**GNB5 – Guanine nucleotide-binding protein subunit beta-5, Homo sapiens [O14775]**

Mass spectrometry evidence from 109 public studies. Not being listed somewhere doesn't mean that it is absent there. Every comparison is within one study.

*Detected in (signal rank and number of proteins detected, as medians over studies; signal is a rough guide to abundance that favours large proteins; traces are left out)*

- cerebral cortex; rank 730 of 5500 (5 studies, 310 to 1600)
- prefrontal cortex; rank 740 of 4900 (2 studies, 620 to 860)
- perirhinal cortex; rank 750 of 4900 (1 study)
- parietal cortex; rank 680 of 3700 (1 study)
- CA1 region of hippocampus; rank 810 of 5300 (1 study)
- frontal cortex; rank 760 of 3900 (4 studies, 650 to 1100)
- occipital cortex; rank 770 of 3800 (1 study)
- entorhinal cortex; rank 910 of 4800 (1 study)
- temporal cortex; rank 920 of 4800 (2 studies, 780 to 1000)
- white matter; rank 960 of 3600 (3 studies, 640 to 2500)
- brain parenchyma; rank 380 of 570 (1 study)
- hippocampus; rank 1100 of 4100 (4 studies, 1000 to 1700)
- temporal lobe; rank 1100 of 3800 (1 study)
- hippocampal graft (Homo sapiens with Mus musculus); rank 1700 of 7600 (1 study)
- cerebellum; rank 1200 of 3700 (4 studies, 840 to 1200)
- premotor cortex; rank 1200 of 3700 (1 study)
- substantia nigra; rank 1400 of 4800 (3 studies, 520 to 1600)
- sensorimotor cortex; rank 1200 of 3200 (1 study)
- platelets; rank 1300 of 3500 (5 studies, 840 to 1500)
- middle temporal gyrus; rank 1200 of 3200 (1 study)
- brain; rank 1500 of 4500 (4 studies, 970 to 1900)
- dentate gyrus; rank 1600 of 4900 (1 study)
- amygdala; rank 1000 of 1700 (1 study)
- brainstem; rank 1600 of 4000 (1 study)
- blood platelets; rank 1600 of 3700 (2 studies, 1100 to 2000)
- dorsolateral prefrontal cortex; rank 1400 of 2800 (1 study)
- high-grade glioma; rank 1800 of 4600 (1 study)
- olfactory bulb; rank 1500 of 3000 (2 studies, 1200 to 1800)
- iPSC-derived cortical neurons; rank 2000 of 4600 (1 study)
- motor cortex; rank 1700 of 3000 (1 study)
- Purkinje cells; rank 1800 of 3400 (1 study)
- meninges; rank 1600 of 2400 (1 study)
- iPSC-derived dopaminergic neurons; rank 3000 of 8800 (1 study)
- iPSC-derived neurons; rank 3000 of 7500 (2 studies, 2600 to 3400)
- medulla oblongata; rank 2000 of 2900 (1 study)
- NCI-H660 cells; rank 3800 of 9500 (1 study)
- cortical organoids; rank 3100 of 6100 (1 study)
- right atrium; rank 3100 of 5200 (2 studies, 2900 to 3200)
- mesangial cells; rank 3600 of 6800 (1 study)
- left atrium; rank 3200 of 5300 (1 study)
- induced neurons; rank 4100 of 8000 (2 studies, 4000 to 4200)
- peripheral blood mononuclear cells; rank 3700 of 6500 (2 studies, 3300 to 4100)
- myocardium; rank 3700 of 6000 (1 study)
- left ventricle; rank 3800 of 6200 (3 studies, 3300 to 4100)
- LM2 cells; rank 4100 of 7100 (1 study)
- iPSC-derived midbrain dopaminergic neurons; rank 4100 of 6800 (2 studies, 3500 to 4700)
- iPSC-derived neural cells; rank 4500 of 8300 (1 study)
- anterior lens capsule; rank 3700 of 5500 (1 study)
- midbrain organoids; rank 4200 of 6300 (1 study)
- TT cells; rank 4800 of 8100 (1 study)
- differentiated neural progenitor cells; rank 4100 of 5900 (1 study)
- glioblastoma; rank 4900 of 8300 (2 studies, 3500 to 6200)
- iPSC-derived astrocytes (Homo sapiens with JC polyomavirus); rank 4800 of 7600 (1 study)
- Flp-In 293 cells; rank 4800 of 7700 (1 study)
- ARPE-19 cells; rank 5100 of 8300 (1 study)
- pancreatic islets; rank 4700 of 6900 (1 study)
- embryonic stem cells; rank 4800 of 7200 (1 study)
- HEK293 cells; rank 5900 of 11000 (1 study)
- medulloblastoma; rank 5300 of 8200 (1 study)
- medulloblastoma tumor; rank 5400 of 8300 (1 study)
- SEM cells; rank 5500 of 8100 (1 study)
- SH-SY5Y cells; rank 5600 of 8500 (2 studies, 4700 to 6400)
- 1321N1 cells; rank 7100 of 11000 (1 study)
- HCT116 cells; rank 7200 of 11000 (1 study)

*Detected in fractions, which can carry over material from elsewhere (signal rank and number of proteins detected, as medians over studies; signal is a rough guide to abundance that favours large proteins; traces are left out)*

- retina, lysis buffer extract; rank 560 of 4400 (1 study)
- frontal cortex, sarkosyl-insoluble fraction; rank 420 of 2100 (1 study)
- angular gyrus, Sarkosyl-soluble fraction; rank 660 of 4000 (1 study)
- angular gyrus, sarkosyl-insoluble fraction; rank 940 of 7500 (1 study)
- retina, RIPA buffer extract; rank 750 of 4600 (1 study)
- cerebral cortex, synaptoneurosomes; rank 900 of 5400 (1 study)
- white matter, extracellular vesicles; rank 800 of 3500 (1 study)
- hippocampus, lysis buffer extract; rank 970 of 4300 (1 study)

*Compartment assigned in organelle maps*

- cytosol (UniProt gives membrane); HEK293 cells

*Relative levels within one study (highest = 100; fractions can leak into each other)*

- MDA-MB-157 cells 100, HCC1143 cells 80, SUM149PT cells 73, CAL-51 cells 70, down to HCC1419 cells 41

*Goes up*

- day 70 vs day 0 of differentiation, in human cerebral organoids derived from stem cells: 2× (n=4)
- day 120 vs day 0 of differentiation, in human cerebral organoids derived from stem cells: 2.8× (n=4)
- cortical organoids (IDMA medium) vs undifferentiated iPSCs, in 10-week cortical organoids differentiated from human induced pluripotent stem cells vs human induced pluripotent stem cells (UCLiOO017-A-1 line): quantified only in IDMA organoid (n=3)
- cortical organoids (BrainPhys medium) vs undifferentiated iPSCs, in 10-week cortical organoids differentiated from human induced pluripotent stem cells vs human induced pluripotent stem cells (UCLiOO017-A-1 line): quantified only in BrainPhys organoid (n=3)
- YRDC knockdown vs control knockdown, both in high threonine medium, in human GSC456 glioblastoma stem cells: 2.1× (n=4)
- MLN4924 (2 µM, 24 h) vs DMSO, in human HEK293T cells: 1.6× (n=3)
- MG132 (from 2 h after infection) vs no MG132, in vaccinia virus infection at 12 h, in human HFFF-TERT fibroblasts: 1.7× (n=3)
- serum starvation (0.01% FBS, 1 day) vs complete medium, in proliferative early-passage human IMR90 lung fibroblasts: 1.6× (n=3)
- 8 uM Bortezomib (4 h) vs untreated, senescent cells, in human IMR90 lung fibroblasts: 1.6× (n=4)
- Ngn2-induced neurons (18 days) vs hiPSCs, in human hiPSC-derived Ngn2-induced neurons vs human hiPSCs: 5.3× (n=2)
- day 2 vs day 0 of neuronal differentiation, in H9 human embryonic stem cells differentiating into induced neurons by NGN2 induction: 1.4× (n=2)
- day 10 vs day 0 of neuronal differentiation, in H9 human embryonic stem cells differentiating into induced neurons by NGN2 induction: 1.6× (n=2)
- day 12 vs day 0 of neuronal differentiation, in H9 human embryonic stem cells differentiating into induced neurons by NGN2 induction: 1.7× (n=2)
- 9 days of differentiation vs undifferentiated iPSCs, in human iPSC-derived NGN2-induced glial-free excitatory neurons (igNeurons) differentiated from iPSCs: quantified only in Day 9 (n=3)
- day 15 vs day 9 of differentiation, in human iPSC-derived NGN2-induced glial-free excitatory neurons (igNeurons) differentiated from iPSCs: 2× (n=3)
- day 40 neurons vs undifferentiated iPSCs, in human iPSC-derived NGN2-induced glial-free excitatory neurons (igNeurons) differentiated from iPSCs: quantified only in Day 40 (n=3)
- day 7 of neuronal induction vs undifferentiated iPSCs, in human iPSC-derived cells carrying doxycycline-inducible NGN2, cultured feeder-free: quantified only in Day 7 neurons (n=3)
- day 14 of neuronal induction vs undifferentiated iPSCs, in human iPSC-derived cells carrying doxycycline-inducible NGN2, cultured feeder-free: quantified only in Day 14 neurons (n=3)
- day 60 vs day 5 of maturation, wild type, in human iPSC-derived cardiomyocytes: 3.6× (n=3)
- passage 0 vs day 17 of differentiation, in human induced pluripotent stem cells differentiated into keratinocytes in culture: 2.3× (n=5)
- day 10 of neuronal differentiation vs undifferentiated iPSCs, in human KOLF2.1J iPSCs differentiated into neurons in culture: 3.2× (n=5)
- day 14 of neuronal differentiation vs undifferentiated iPSCs, in human KOLF2.1J iPSCs differentiated into neurons in culture: 5.9× (n=5)
- day 21 of neuronal differentiation vs undifferentiated iPSCs, in human KOLF2.1J iPSCs differentiated into neurons in culture: 9.2× (n=5)
- day 28 of neuronal differentiation vs undifferentiated iPSCs, in human KOLF2.1J iPSCs differentiated into neurons in culture: 12× (n=5)
- erdafitinib-resistant vs parental, in human JMSU1 bladder cancer cells: 1.6× (n=3)
- long-term estrogen-deprived (LTED) vs parental, both serum-starved and unstimulated, in human MCF7 breast cancer cells: quantified only in LTED 0 min (n=3)
- long-term estrogen-deprived (LTED) cells in their own estrogen-free medium vs parental cells in normal medium, in human MCF7 breast cancer cells: quantified only in LTED (n=3)
- long-term estrogen deprivation vs parental regular medium, in human MCF7 breast cancer cells: 31× (n=3)
- day 8 vs day 0 of neuronal induction, 2D culture, in human ReNcell neural stem cells differentiated into neurons: 1.7× (n=2)
- day 18 vs day 0 of neuronal induction, 2D culture, in human ReNcell neural stem cells differentiated into neurons: 2.7× (n=2)
- day 18 vs day 0 of neuronal induction, 3D culture, in human ReNcell neural stem cells differentiated into neurons: 1.5× (n=2)
- CTCF degradation by IAA (48 h) vs untreated, in human SEM B-cell acute lymphoblastic leukemia cells carrying an auxin-inducible degron on CTCF: 1.3× (n=3)
- differentiated vs undifferentiated, wild type, in human SH-SY5Y neuroblastoma cells: quantified only in Diff WT (n=3)
- temozolomide for 3 days vs untreated, in human U251 glioblastoma cells under continuous temozolomide treatment: 1.5× (n=5)
- temozolomide for 6 days vs untreated, in human U251 glioblastoma cells under continuous temozolomide treatment: 1.6× (n=5)

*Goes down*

- EBV infection (2 days) vs uninfected, in primary B cells isolated from human peripheral blood and cultured: 1.9× (n=3)
- EBV infection (4 days) vs uninfected, in primary B cells isolated from human peripheral blood and cultured: 3.4× (n=3)
- EBV infection (7 days) vs uninfected, in primary B cells isolated from human peripheral blood and cultured: 3.9× (n=3)
- EBV infection (14 days) vs uninfected, in primary B cells isolated from human peripheral blood and cultured: 4.2× (n=3)
- EBV infection (28 days) vs uninfected, in primary B cells isolated from human peripheral blood and cultured: 5.7× (n=3)
- development group (neonates and infants) vs children and adults, in brain microvessels isolated from post-mortem human cortex: 3.2× (n=10)
- auxin-induced UPF1 depletion (18 h) vs DMSO, in human HCT116 cells with auxin-inducible degron-tagged UPF1: 2.4× (n=5)
- auxin-induced UPF1 depletion (24 h) vs DMSO, in human HCT116 cells with auxin-inducible degron-tagged UPF1: 2.3× (n=4)
- MFN2-FLAG re-expression vs MFN2 knockout, in human HEK293 cells: 1.9× (n=5)
- Inflachromene (5 days) vs untreated, in proliferative early-passage human IMR90 lung fibroblasts: 2× (n=3)
- day 17 of differentiation vs day 0, in human induced pluripotent stem cells differentiated into keratinocytes in culture: 2.2× (n=5)
- WEHI-092 (10 µM, 24 h) vs DMSO, in human MDA-MB-231 breast cancer cells: 1.5× (n=5)
- WEHI-092 (6 h) vs DMSO, in human MDA-MB-231 breast cancer cells: 1.8× (n=5)
- WEHI-092 (24 h) vs DMSO, in human MDA-MB-231 breast cancer cells: 1.5× (n=5)
- IFN-γ (24 h) vs no IFN-γ, both with PTP4A1 siRNA, in human NCI-H1944 lung adenocarcinoma cells: 1.6× (n=3)
- IFN-γ (48 h) vs no IFN-γ, both with PTP4A1 siRNA, in human NCI-H1944 lung adenocarcinoma cells: 1.5× (n=3)
- 10 µM TCBPS vs DMSO (8 days), in in vitro differentiated human SGBS adipocytes: quantified only in DMSO 8 days (n=4)
- differentiation for 10 days vs undifferentiated, wild type, in human SH-SY5Y neuroblastoma cells: 2.2× (n=3)
- TBXT-inhibiting DARPin D4 vs control DARPin E3_5, both with non-targeting sgRNA, in human UM-Chor1 chordoma cells expressing Cas9: 1.7× (n=3)
- TBXT-inhibiting DARPin D4 vs control DARPin E3_5, both with IGFBP3 knockout, in human UM-Chor1 chordoma cells expressing Cas9: 1.6× (n=3)

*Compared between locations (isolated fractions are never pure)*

- isolated cerebral vessels vs bulk cortical tissue, in cortical brain tissue of healthy adult humans: 4.4× lower (n=4)
- white matter vs cortex in control brain, in laser-microdissected formalin-fixed post-mortem human brain tissue: 3.9× lower (n=3)